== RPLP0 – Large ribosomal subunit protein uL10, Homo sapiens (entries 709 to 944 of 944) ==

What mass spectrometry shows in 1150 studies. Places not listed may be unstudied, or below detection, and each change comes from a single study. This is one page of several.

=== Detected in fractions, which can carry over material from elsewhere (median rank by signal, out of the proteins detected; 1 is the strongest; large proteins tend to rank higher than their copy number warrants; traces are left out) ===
- kidney organoids, extracellular matrix [#240 of 3500 (1 study)]
- NCI-H358 tumoroids, extracellular matrix extract [#210 of 2500 (1 study)]
- SK-BR-3 cells, membranes [#200 of 2500 (1 study)]
- HEK293 cells, chromatin [#280 of 4500 (1 study)]
- vascular smooth muscle cells, extracellular vesicles [#260 of 3900 (1 study)]
- PC-3 cells, extracellular vesicles [#260 of 3600 (1 study)]
- breast cancer bone metastatic cells, Dact1 condensates [#140 of 1100 (1 study)]
- liver, low-speed pellet [#270 of 3600 (1 study)]
- mesenchymal stromal cells, extracellular vesicles [#210 of 2200 (1 study)]
- JEG-3 cells, extracellular vesicles [#180 of 1600 (1 study)]
- KU812 cells, RNA-binding proteome [#170 of 1400 (1 study)]
- HCT116 cells, nucleus [#260 of 3100 (4 studies, 120 to 370)]
- breast fibroblasts, extracellular vesicles [#200 of 1900 (1 study)]
- PLB-985 cells, extracellular vesicles (Homo sapiens with Aspergillus fumigatus) [#190 of 1500 (1 study)]
- HCT116 cells, mitochondria [#250 of 2700 (1 study)]
- retina, extracellular vesicles [#180 of 1300 (1 study)]
- lung microvascular endothelial cells, culture medium [#85 of 300 (1 study)]
- vascular smooth muscle cells, extracellular matrix [#110 of 480 (1 study)]
- MIHA cells, extracellular vesicles [#210 of 1800 (1 study)]
- HAP1 cells, nucleus [#250 of 2400 (1 study)]
- trophectoderm stem cells, extracellular vesicles [#240 of 2300 (1 study)]
- BJ fibroblasts, protein aggregates [#200 of 1500 (1 study)]
- brain microvascular endothelial cells, extracellular vesicles (Homo sapiens with Escherichia coli) [#180 of 1200 (1 study)]
- PLB-985 cells, extracellular vesicles [#200 of 1500 (1 study)]
- H2228 cells, culture medium [#190 of 1300 (1 study)]
- U2OS cells, mitochondria [#240 of 2100 (1 study)]
- HepG2 cells, culture medium [#180 of 1100 (1 study)]
- Jurkat cells, SMA-resistant membranes [#200 of 1500 (1 study)]
- fetal cortex cerebroids, insoluble extracellular matrix fraction [#270 of 2500 (1 study)]
- MCF7 cells, extracellular vesicles [#280 of 2600 (1 study)]
- cerebrospinal fluid, extracellular vesicles [#120 of 470 (1 study)]
- H1299 cells, nuclear inclusions [#310 of 3300 (1 study)]
- pancreatic cancer cell lines, culture medium [#300 of 2900 (2 studies, 250 to 350)]
- colorectal cancer cell lines, culture medium [#350 of 4100 (1 study)]
- tumoroids, culture medium [#150 of 760 (1 study)]
- gastric mucus, mucus [#170 of 970 (1 study)]
- SW1573 cells, culture medium [#180 of 970 (1 study)]
- lung cancer cell lines, culture medium [#370 of 4100 (1 study)]
- NALM-6 cells, SMA-resistant membranes [#140 of 580 (1 study)]
- cancer-associated fibroblasts, culture medium [#370 of 4100 (1 study)]
- NCI-H2081 cells, culture medium [#220 of 1400 (1 study)]
- HBEC3-KT cells, culture medium [#130 of 460 (1 study)]
- H522 cells, culture medium [#210 of 1300 (1 study)]
- breast cancer cell lines, culture medium [#230 of 1500 (1 study)]
- appendix, lysosome-enriched fraction [#280 of 2100 (1 study)]
- breast, extracellular matrix [#140 of 540 (1 study)]
- MOLM-13 cells, mitochondria [#280 of 2100 (1 study)]
- brain microvascular endothelial cells, culture medium [#250 of 1700 (1 study)]
- dermis, salt-extractable matrix [#160 of 640 (1 study)]
- keratinocytes, integrin adhesion complexes [#240 of 1500 (1 study)]
- HL-60 cells, SMA-resistant membranes [#230 of 1400 (1 study)]
- metastatic melanoma tissue, extracellular vesicles [#500 of 6000 (1 study)]
- SW480 cells, culture medium [#460 of 5100 (1 study)]
- A431 cells, culture medium [#220 of 1100 (1 study)]
- Huh7 cells, cytoplasm [#500 of 5700 (1 study)]
- U2OS cells, nucleus [#370 of 3100 (1 study)]
- skin, cellular extract [#260 of 1500 (1 study)]
- 786-O cells, extracellular vesicles [#180 of 690 (1 study)]
- endometrial tumor, extracellular vesicles [#210 of 900 (1 study)]
- H1975 cells, culture medium [#240 of 1200 (1 study)]
- dental pulp stem cells, culture medium [#340 of 2300 (1 study)]
- angular gyrus, Sarkosyl-soluble fraction [#450 of 4000 (1 study)]
- SH-SY5Y cells, mitochondria [#390 of 3000 (1 study)]
- H1703 cells, culture medium [#240 of 1100 (1 study)]
- blood serum, depleted of abundant proteins [#260 of 1200 (1 study)]
- DiFi cells, extracellular nanoparticles [#270 of 1300 (1 study)]
- retinal pigment epithelium, mitochondria-enriched fraction [#490 of 4100 (1 study)]
- MDA-MB-231 cells, mitochondria [#350 of 2100 (1 study)]
- retina, RIPA buffer extract [#510 of 4600 (1 study)]
- U2OS cells, chromatin [#460 of 3600 (2 studies, 440 to 490)]
- MDA-MB-231 cells, culture medium [#350 of 2000 (3 studies, 99 to 630)]
- LN-308 cells, culture medium [#250 of 1100 (1 study)]
- HD-MB03 cells, nucleus [#360 of 2200 (1 study)]
- HaCaT cells, culture medium [#260 of 1100 (1 study)]
- H3255 cells, culture medium [#230 of 840 (1 study)]
- Jurkat cells, extracellular vesicles [#320 of 1600 (1 study)]
- HCC4018 cells, culture medium [#310 of 1500 (1 study)]
- Huh7 cells, nucleus [#520 of 4200 (1 study)]
- RL95-2 cells, extracellular vesicles [#310 of 1400 (1 study)]
- IMR-90 cells, soluble fraction [#700 of 7100 (1 study)]
- REH cells, nucleus [#310 of 1400 (1 study)]
- MCF-12F cells, mitochondria [#380 of 2100 (1 study)]
- MIA PaCa-2 cells, culture medium [#430 of 2600 (1 study)]
- Jurkat cells, nucleus [#380 of 1900 (1 study)]
- fibroblasts, organelles [#710 of 6700 (1 study)]
- Caco-2 cells, membranes [#450 of 2600 (1 study)]
- AGS cells, extracellular vesicles (Homo sapiens with Helicobacter pylori) [#350 of 1600 (1 study)]
- T47D cells, mitochondria [#400 of 2100 (1 study)]
- K562 cells, mitochondria [#500 of 3100 (1 study)]
- fibroblasts, organelles (Homo sapiens with Murine respirovirus) [#730 of 6700 (1 study)]
- HBEC34-KT cells, culture medium [#340 of 1400 (1 study)]
- HEK293T cells, mitochondria [#490 of 2800 (2 studies, 360 to 630)]
- stem cells from human exfoliated deciduous teeth, culture medium [#440 of 2100 (1 study)]
- BxPC-3 cells, culture medium [#490 of 2600 (1 study)]
- iPSC-derived cortical neurons, insoluble fraction [#560 of 3200 (1 study)]
- adipocytes, mitochondria [#440 of 2000 (1 study)]
- glomerulus, cellular fraction [#470 of 2300 (1 study)]
- HEK293 cells, soluble fraction [#670 of 4300 (1 study)]
- lung, soluble fraction [#500 of 2300 (1 study)]
- LS1034 cells, culture medium [#820 of 5700 (1 study)]
- RPE1 cells, DNA-protein cross-links [#530 of 2200 (1 study)]
- nasal epithelial cells, mucus [#720 of 4000 (1 study)]
- fetal cortex cerebroids, cellular CHAPS-soluble fraction [#600 of 2700 (1 study)]
- bronchial epithelial cells, mucus [#740 of 4000 (1 study)]
- kidney tubulointerstitium, extracellular matrix-enriched fraction [#460 of 1500 (1 study)]
- PANC-1 cells, extracellular vesicles [#620 of 2500 (1 study)]
- skin, amyloid fibril extract [#530 of 1900 (1 study)]
- blood plasma, depleted of abundant proteins [#580 of 2200 (1 study)]
- foreskin fibroblasts, nucleus [#840 of 4500 (1 study)]
- white matter, extracellular vesicles [#780 of 3500 (1 study)]
- P493-6 cells, membranes [#700 of 2700 (1 study)]
- plasma cells, cell surface [#930 of 3500 (1 study)]
- brain white matter, myelin [#1100 of 4600 (1 study)]
- naive pluripotent stem cells, chromatin [#1300 of 5600 (1 study)]
- hippocampus, RIPA buffer extract [#1100 of 4200 (1 study)]
- retina, lysis buffer extract [#1300 of 4400 (1 study)]
- fibroblasts, nucleus (Homo sapiens with Murine respirovirus) [#1900 of 6600 (1 study)]

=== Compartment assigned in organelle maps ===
- ribosome [Flp-In 293 cells, U2OS cells, SGBS adipocytes, THP-1 cells, iNeurons, CFBE41o- cells]

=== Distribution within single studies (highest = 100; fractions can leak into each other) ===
- induced pluripotent stem cells 100, neural progenitor cells 60, cortical neurons 36
- fractions of trophectoderm stem cells: nanovesicles 100, whole 56, extracellular vesicles 30
- fractions of HEK293T cells: microsomes 100, REEP5-positive ER membrane vesicles 40, whole 24
- fractions of HEK293T cells: microsomes 100, SEC61b-positive ER membrane vesicles 54, whole 13
- fractions of MDA-MB-231 cells: large extracellular vesicles 100, blebbisomes 73, motile vesicles 39, small extracellular vesicles 35

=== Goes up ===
- human 22Rv1 prostate cancer cells | PeS-9 (4 µM, 48 h) vs DMSO vehicle | 2× (n=3)
- human A375 melanoma cells | riboflavin-deficient vs 1 µM riboflavin medium, 144 h | 1.6× (n=5)
- primary B cells isolated from human peripheral blood and cultured | EBV infection (4 days) vs uninfected | 1.6× (n=3)
- primary B cells isolated from human peripheral blood and cultured | EBV infection (7 days) vs uninfected | 1.4× (n=3)
- primary B cells isolated from human peripheral blood and cultured | EBV infection (14 days) vs uninfected | 1.4× (n=3)
- primary B cells isolated from human peripheral blood and cultured | EBV infection (28 days) vs uninfected | 1.3× (n=3)
- surgically resected breast tissue from patients with triple-negative breast cancer | triple-negative breast tumor vs matched adjacent non-tumor tissue | 1.5× (n=9)
- human Calu-3 cells | SARS-CoV-2 infection (24 h) vs mock | 1.4× (n=3)
- human HEK293T cells | cysteine-free medium vs complete medium (24 h) | 1.6× (n=4)
- human HEK293T cells | MG132 vs DMSO in cysteine-free medium | 3× (n=4)
- human HEK293T cells | MLN4924 vs DMSO in cysteine-free medium | 1.7× (n=4)
- human Huh7 hepatoma cells | MERS-CoV infection (24 h) vs mock | 1.6× (n=3)
- day-12 induced neurons derived from human H9 embryonic stem cells | FAM134A/B/C, TEX264 and CCPG1 quintuple knockout vs wild type | 1.5× (n=3)
- day-12 induced neurons derived from human H9 embryonic stem cells | CCPG1 loss added to FAM134A/B/C and TEX264 quadruple knockout (quintuple vs quadruple knockout) | 1.4× (n=3)
- day-12 induced neurons derived from human H9 embryonic stem cells | ATG12 knockout vs wild type | 1.4× (n=3)
- infrarenal abdominal aorta tissue from human adults | aneurysm tissue without thrombus vs control aorta | 1.6× (n=5)
- human iPSC-derived (KOLF2.1J) neurons differentiated for 21 days | HSV-1 (MOI 0.1, 5 days) vs mock infection | 1.5× (n=3)
- human iPSC-derived (KOLF2.1J) neurons differentiated for 21 days | HSV-1 (MOI 1, 5 days) vs mock infection | 1.6× (n=3)
- formalin-fixed paraffin-embedded kidney transplant biopsies from patients | polyomavirus BK nephropathy vs stable graft function control | 3.5× (n=5, technical repeats)
- formalin-fixed paraffin-embedded kidney explant tissue from humans | diabetic kidney disease vs non-diseased kidney | 1.7× (n=5)
- skin biopsies of human volunteers and psoriasis patients | psoriatic lesional skin vs healthy skin | 2× (n=5)
- full-thickness skin biopsies from leg wounds of healthy older adults | 7 days after wounding vs 1 day after wounding | 1.6× (n=14)

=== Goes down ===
- human A549 lung carcinoma cells (lysate) | actinomycin D + nutlin-3a vs untreated | 2.8× (n=3)
- extracellular vesicles isolated from human amniotic fluid | term vs second trimester gestation | 1.8× (n=6)
- sorted CD14++CD16- classical blood monocytes of adults | ARDS vs healthy control | 2.5× (n=4)
- high-abundance-protein-depleted serum from adult humans | COVID-19 patients vs healthy controls | 1.4× (n=7)
- chronically stimulated human primary CD8+ T cells expanded in culture | TWS119 (7 µmol/L) vs DMSO | 4.3× (n=3)
- conditioned basal media from primary human coronary artery smooth muscle cells | L37AY40A mutant anastellin (30 µM, 24 h) vs untreated | 7.4× (n=3)
- cortical neurons differentiated from human induced pluripotent stem cells vs neural progenitor cells differentiated from human induced pluripotent stem cells | neurons vs neural progenitor cells | 1.6× (n=6)
- human neocortex-derived neuroepithelial stem cell cultures | 60 days of differentiation vs undifferentiated stem cells | 1.6× (n=3)
- human neocortex-derived neuroepithelial stem cell cultures | 90 days of differentiation vs undifferentiated stem cells | 2.2× (n=3)
- human neocortex-derived neuroepithelial stem cell cultures | 120 days of differentiation vs undifferentiated stem cells | 1.8× (n=2)
- esophageal biopsies from humans | Barrett's esophagus vs normal esophagus | 1.6× (n=5)
- microdissected parenchymal regions of pancreas from pancreatic ductal adenocarcinoma patients | neoplastic parenchyma vs histologically healthy acinar parenchyma | 2.7× (n=9)
- lysosomes purified from human HEK293T cells | LYSET knockout vs wild type | 1.8× (n=3)
- human induced pluripotent stem cells undergoing hepatogenic differentiation | day 12 of hepatogenic differentiation vs day 0 undifferentiated | 1.7× (n=4)
- human induced pluripotent stem cells undergoing hepatogenic differentiation | day 12 of HC3X differentiation vs day 0 undifferentiated | 2× (n=4)
- human induced pluripotent stem cells undergoing hepatogenic differentiation | day 20 of HC3X differentiation vs day 0 undifferentiated | 2× (n=4)
- human HT-29 colorectal adenocarcinoma cells | 25 µM mitragynine (24 h) vs DMSO vehicle | 1.6× (n=5)
- human HT-29 colorectal adenocarcinoma cells | 50 µM mitragynine (24 h) vs DMSO vehicle | 1.7× (n=5)
- human hiPSC-derived Ngn2-induced neurons vs human hiPSCs | Ngn2-induced neurons (18 days) vs hiPSCs | 3.1× (n=2)
- human iPSC-derived NGN2-induced glutamatergic neurons | differentiation time point 10 vs time point 1 | 2.6× (n=2)
- H9 human embryonic stem cells differentiating into induced neurons by NGN2 induction | day 2 vs day 0 of neuronal differentiation | 1.3× (n=2)
- H9 human embryonic stem cells differentiating into induced neurons by NGN2 induction | day 4 vs day 0 of neuronal differentiation | 1.7× (n=2)
- H9 human embryonic stem cells differentiating into induced neurons by NGN2 induction | day 6 vs day 0 of neuronal differentiation | 1.9× (n=2)
- H9 human embryonic stem cells differentiating into induced neurons by NGN2 induction | day 8 vs day 0 of neuronal differentiation | 2× (n=2); this study has 2 more such comparisons
- human iPSC-derived NGN2-induced glial-free excitatory neurons (igNeurons) differentiated from iPSCs | 9 days of differentiation vs undifferentiated iPSCs | 3.5× (n=3)
- human iPSC-derived NGN2-induced glial-free excitatory neurons (igNeurons) differentiated from iPSCs | day 40 neurons vs undifferentiated iPSCs | 5.4× (n=3)
- human iPSC-derived cells carrying doxycycline-inducible NGN2, cultured feeder-free | day 7 of neuronal induction vs undifferentiated iPSCs | 2.1× (n=3)
- human iPSC-derived cells carrying doxycycline-inducible NGN2, cultured feeder-free | day 14 of neuronal induction vs undifferentiated iPSCs | 2.6× (n=3)
- human iPSC-derived cardiomyocytes | day 60 vs day 5 of maturation, cTnC D65A mutant | 1.7× (n=3)
- human induced pluripotent stem cells differentiated into keratinocytes in culture | day 17 of differentiation vs day 0 | 1.5× (n=5)
- human KOLF2.1J iPSCs differentiated into neurons in culture | day 3 of neuronal differentiation vs undifferentiated iPSCs | 1.5× (n=5)
- human KOLF2.1J iPSCs differentiated into neurons in culture | day 7 of neuronal differentiation vs undifferentiated iPSCs | 3× (n=5)
- human KOLF2.1J iPSCs differentiated into neurons in culture | day 10 of neuronal differentiation vs undifferentiated iPSCs | 3.8× (n=5)
- human KOLF2.1J iPSCs differentiated into neurons in culture | day 14 of neuronal differentiation vs undifferentiated iPSCs | 4.8× (n=5); this study has 2 more such comparisons
- human Ff-I01 iPSCs differentiated into hepatocyte-like cells in 2D culture | day 7 of differentiation vs day 0 iPSCs | 1.7× (n=3)
- human Ff-I01 iPSCs differentiated into hepatocyte-like cells in 2D culture | day 9 of differentiation vs day 0 iPSCs | 1.5× (n=3)
- human Ff-I01 iPSCs differentiated into hepatocyte-like cells in 2D culture | day 11 of differentiation vs day 0 iPSCs | 1.7× (n=3)
- human Ff-I01 iPSCs differentiated into hepatocyte-like cells in 2D culture | day 13 of differentiation vs day 0 iPSCs | 1.5× (n=3)
- immortalized human KM155C25 skeletal muscle satellite cells | differentiation day 1 (24 h) vs proliferating myoblasts (day -1) | 1.4× (n=3)
- immortalized human KM155C25 skeletal muscle satellite cells | differentiation day 2 (48 h) vs proliferating myoblasts (day -1) | 1.3× (n=3)
- immortalized human KM155C25 skeletal muscle satellite cells | differentiation day 3 (72 h) vs proliferating myoblasts (day -1) | 1.7× (n=3)
- immortalized human KM155C25 skeletal muscle satellite cells | differentiation day 4 (96 h) vs proliferating myoblasts (day -1) | 1.8× (n=3)
- human LUHMES cells differentiated towards neurons in culture | day 15 of differentiation vs day 0, wild type | 2.5× (n=3)
- human MDA-MB-231 breast cancer cells | palbociclib (7 days) vs DMSO, in serum-containing medium | 1.5× (n=2)
- human iPSC-derived patterned motor neurons | differentiation time point 10 vs time point 1 | 3.6× (n=2)
- neural progenitor cells differentiated from human induced pluripotent stem cells vs human induced pluripotent stem cells | neural progenitor cells vs pluripotent stem cells | 1.7× (n=6)
- formalin-fixed paraffin-embedded pancreas tissue from people | acinar cell carcinoma vs normal | 1.6× (n=9)
- formalin-fixed paraffin-embedded pancreas tissue from people | pancreatoblastoma vs normal | 1.7× (n=9)
- formalin-fixed paraffin-embedded pancreas tissue from people | pancreatic ductal adenocarcinoma vs normal | 3.1× (n=9)
- human PaTu-8902 pancreatic cancer cells | 500 nM brequinar (7 days) vs DMSO | 1.5× (n=3)
- human PaTu-8902 pancreatic cancer cells | 5 uM brequinar (7 days) vs DMSO | 2× (n=3)
- human PaTu-8988T pancreatic cancer cells | 5 uM brequinar (24 h) vs DMSO | 1.3× (n=3)
- human ReNcell neural stem cells differentiated into neurons | day 3 vs day 0 of neuronal induction, 2D culture | 1.4× (n=2)
- human ReNcell neural stem cells differentiated into neurons | day 8 vs day 0 of neuronal induction, 2D culture | 1.7× (n=2)
- human ReNcell neural stem cells differentiated into neurons | day 18 vs day 0 of neuronal induction, 2D culture | 1.7× (n=2)
- human ReNcell neural stem cells differentiated into neurons | day 8 vs day 0 of neuronal induction, 3D culture | 1.4× (n=2)
- human ReNcell neural stem cells differentiated into neurons | day 18 vs day 0 of neuronal induction, 3D culture | 1.5× (n=2)
- human SH-SY5Y neuroblastoma cells | differentiated vs undifferentiated, wild type | 1.5× (n=3)
- formalin-fixed paraffin-embedded soft tissue sarcoma tumours from patients | leiomyosarcoma vs undifferentiated pleomorphic sarcoma | 1.7× (n=10)
- sonicate fluid from arthroplasty components removed at revision surgery from people | periprosthetic joint infection vs non-infectious arthroplasty failure | 2× (n=24)
- human U937 promonocytic cells | DON vs untreated | 1.4× (n=3)
- human U937 promonocytic cells | DON plus prostratin vs untreated | 1.4× (n=3)

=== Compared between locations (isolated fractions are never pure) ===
- Homo sapiens CD4+ T cells | nucleus vs cytosol, resting cells | 2.5× lower (n=3)
- Homo sapiens CD4+ T cells | membrane/organelle fraction vs cytosol, resting cells | 2.2× lower (n=3)
- cortical brain tissue of healthy adult humans | isolated cerebral vessels vs bulk cortical tissue | 7× higher (n=4)
- Homo sapiens foreskin fibroblasts | nuclear vs cytoplasmic fraction, mock-infected | 3.1× lower (n=3)
- Homo sapiens HEK293F cells | nuclear fraction vs cytoplasmic fraction | 2.6× lower (n=4)
- human HEK293T cells expressing cleavable epitope-tagged REEP5 | microsomes vs cell lysate | 4× higher (n=3)
- human HEK293T cells expressing cleavable epitope-tagged SEC61b | microsomes vs cell lysate | 7.5× higher (n=3)
- serum-free conditioned medium of human MRC5 lung fibroblasts | extracellular vesicle fraction vs soluble factor fraction | 4× lower (n=5)
- Homo sapiens | ductal organoids vs exocrine tissue | 7.3× higher (n=2)
- Homo sapiens | islets vs exocrine tissue, non-pregnant | 2.2× lower (n=6)
- human SW480 colorectal cancer cells | small extracellular vesicles vs cell lysate | 3.2× lower (n=3)
- human SW480 colorectal cancer cells | large extracellular vesicles vs cell lysate | 2.2× lower (n=3)
- human SW620 colorectal cancer cells | small extracellular vesicles vs cell lysate | 8.9× lower (n=3)
- human SW620 colorectal cancer cells | large extracellular vesicles vs cell lysate | 4× lower (n=3)
- Homo sapiens trophectoderm stem cells | extruded nanovesicles vs whole cell lysate | 1.5× higher (n=5)
- Homo sapiens trophectoderm stem cells | extracellular vesicles vs whole cell lysate | 1.7× lower (n=6)
- Homo sapiens | whole adipose tissue vs stromal vascular fraction | 1.5× lower (n=7)

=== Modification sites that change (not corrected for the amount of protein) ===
- K50 ubiquitylation (diGly) (P05388): human SH-SY5Y neuroblastoma cells | FT385 (USP30 inhibitor) vs no inhibitor, both with antimycin A/oligomycin A | 44× higher (n=2)
- S156 phosphorylation (P05388): human DLD-1 cells | 10% serum (10 min) vs untreated | 2.5× lower (n=4)
- S304 phosphorylation (P05388): human OVCAR5 ovarian cancer cells | cisplatin for 24 h vs untreated, V5-CT45 cells | 1.9× lower (n=4)
- S304 phosphorylation (P05388): differentiated human SGBS adipocytes at day 12 | 2 µM rosiglitazone vs solvent control | 2.6× higher (n=4)
- S304 phosphorylation (P05388): differentiated human SGBS adipocytes at day 12 vs human SGBS preadipocytes | differentiated adipocytes (solvent) vs preadipocytes | 1.7× lower (n=4)
- S304 and/or S307 phosphorylation (P05388): human MCF-7 breast cancer cells | FGF4 (1 h) vs untreated | 2× lower (n=3)
- S307 phosphorylation (P05388): differentiated human SGBS adipocytes at day 12 | 2 µM rosiglitazone vs solvent control | 2.6× higher (n=4)
- S307 phosphorylation (P05388): differentiated human SGBS adipocytes at day 12 vs human SGBS preadipocytes | differentiated adipocytes (solvent) vs preadipocytes | 1.7× lower (n=4)
- T163 phosphorylation (P05388): human BT-474 cells | 10% serum (10 min) vs untreated | 2.3× lower (n=4)
- T163 phosphorylation (P05388): human cardiac myocytes (HCM) in culture | 10% serum (10 min) vs untreated | 2.3× lower (n=4)
- T163 phosphorylation (P05388): human ML-1 cells | 10% serum (10 min) vs untreated | 1.9× lower (n=4)
- Y24 phosphorylation (P05388): human JMSU1 bladder cancer cells | erdafitinib-resistant vs parental | 3.1× higher (n=3)